# A0A3B5Y5J8 Guanine nucleotide-binding protein subunit beta-like protein A in Triticum aestivum

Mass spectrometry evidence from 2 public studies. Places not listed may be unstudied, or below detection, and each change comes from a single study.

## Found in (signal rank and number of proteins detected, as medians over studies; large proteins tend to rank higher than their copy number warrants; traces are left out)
root	rank 83 of 6100 (1 study)
wheat flour	rank 240 of 1900 (1 study)
sourdough (microbial community with Triticum aestivum)	rank 470 of 2500 (1 study)
sourdough bread (microbial community with Triticum aestivum)	rank 520 of 1800 (1 study)
yeast bread (Triticum aestivum with Saccharomyces cerevisiae)	rank 570 of 1400 (1 study)